**EGF-induced phosphorylation changes at 10 minutes in tamoxifen-resistant human MCF7 breast cancer cells**

Tamoxifen-resistant (TAMR) MCF7 cells are estrogen receptor-positive breast cancer cells adapted to grow in the continued presence of 4-hydroxytamoxifen, the active metabolite of tamoxifen. After a day of serum starvation, the cells were stimulated with epidermal growth factor (EGF) for 10 minutes, and phosphorylation sites were compared with unstimulated cells.

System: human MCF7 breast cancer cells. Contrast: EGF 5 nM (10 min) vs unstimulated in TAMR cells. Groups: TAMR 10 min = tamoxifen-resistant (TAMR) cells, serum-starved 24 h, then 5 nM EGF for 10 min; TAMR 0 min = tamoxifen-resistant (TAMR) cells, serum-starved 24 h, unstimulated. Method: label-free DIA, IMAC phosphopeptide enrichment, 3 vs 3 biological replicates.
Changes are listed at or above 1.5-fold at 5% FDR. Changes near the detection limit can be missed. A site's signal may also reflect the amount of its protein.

Of 10872 phosphorylation sites tested, 59 were higher and 3 lower in “TAMR 10 min” than in “TAMR 0 min”.

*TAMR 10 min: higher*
gene name,residue,protein id,fold
NUP153,S614,P49790,110x
RPS6KA3,S386,P51812,57x
MAPK3,T207,P27361,50x
MAPK3,T202,P27361,50x
DDI2,S194,Q5TDH0,49x
RPS6KA1,S380,Q15418,43x
CDC42EP4,S174,Q9H3Q1,42x
MAP2K1,S222,Q02750,41x
MAPK1,T185,P28482,33x
MAPK1,T190,P28482,33x
MLPH,T205,Q9BV36,29x
HNRNPC,S115,P07910,28x
AHNAK,S135,Q09666,26x
LRRC41,S276,Q15345,26x
YTHDC2,S1202,Q9H6S0,25x
LAD1,S356,O00515,20x
RPS6KB1,T252,P23443,20x
ERBB2,S998,P04626,20x
DHX36,S161,Q9H2U1,19x
DGCR2,S381,P98153,19x
TANC2,S22,Q9HCD6,19x
CEP131,S114,Q9UPN4,18x
TNKS1BP1,T131,Q9C0C2,17x
PLEKHH3,S506,Q7Z736,17x
TACC1,S276,O75410,16x
PALLD,S893,Q8WX93,15x
GIGYF2,S242,Q6Y7W6,14x
LARP1,T376,Q6PKG0,14x
FAM193A,S642,P78312,13x
DDX10,S831,Q13206,13x
TNKS1BP1,S228,Q9C0C2,12x
SEC16A,S1964,O15027,12x
NCBP1,S22,Q09161,11x
GTF2I,S103,P78347,10x
AFDN,S1799,P55196,9.7x
MTSS2,S601,Q765P7,9.3x
GATA3,S115,P23771,9.1x
NELFA,T277,Q9H3P2,9.1x
MPRIP,S619,Q6WCQ1,8.5x
THRAP3,S444,Q9Y2W1,8.5x
ZC3H11A,S290,O75152,8.1x
SLC9A1,S703,P19634,7.9x
STMN1,S25,P16949,7.5x
ZNF638,S383,Q14966,7.1x
ERF,T526,P50548,7.1x
EPN3,S393,Q9H201,7x
CCAR2,S124,Q8N163,6.9x
POGZ,S746,Q7Z3K3,6.8x
HDGF,S107,P51858,6.1x
ZMYM4,S1181,Q5VZL5,5.4x
NPAT,S1296,Q14207,5.3x
YBX1,S102,P67809,5x
CRTC2,S136,Q53ET0,5x
MAPK1,Y187,P28482,4.5x
REPS1,S143,Q96D71,4.3x
ZNF280C,S80,Q8ND82,4.2x
AHCTF1,S1232,Q8WYP5,4.1x
LAD1,S38,O00515,3.7x
ACIN1,S710,Q9UKV3,3.4x

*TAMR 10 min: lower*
gene,residue,accession,fold
PARD3,S973,Q8TEW0,16x
AHNAK,S5857,Q09666,5.4x
OSTF1,S213,Q92882,5.2x

Activating sites on ERK1/2, MEK1, RSK1 and RSK2 rise steeply, as does the p70 S6 kinase activation-loop site T252, pointing to parallel MAPK and mTOR-linked signalling. A site on the EGF receptor partner ERBB2 also increases.